Title: PI 20:4_18:0

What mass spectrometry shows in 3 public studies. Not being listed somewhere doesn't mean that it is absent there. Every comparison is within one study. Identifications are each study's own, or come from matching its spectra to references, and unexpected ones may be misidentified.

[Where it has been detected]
- U2OS cells (Homo sapiens): 1 study
- feces (Mus musculus): 1 study
- liver (Mus musculus): 1 study
- brain (Mus musculus): 1 study

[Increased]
- high-cellulose purified diet vs low-fiber purified diet, both with anti-PD-1, in feces of female C57BL/6J mice bearing subcutaneous tumors: 8.1× (n=6)
- high-cellulose purified diet with 1.9% inulin vs low-fiber purified diet, both with anti-PD-1, in feces of female C57BL/6J mice bearing subcutaneous tumors: 4.1× (n=6)
- high-cellulose purified diet with 8% inulin vs low-fiber purified diet, both with anti-PD-1, in feces of female C57BL/6J mice bearing subcutaneous tumors: 11× (n=6)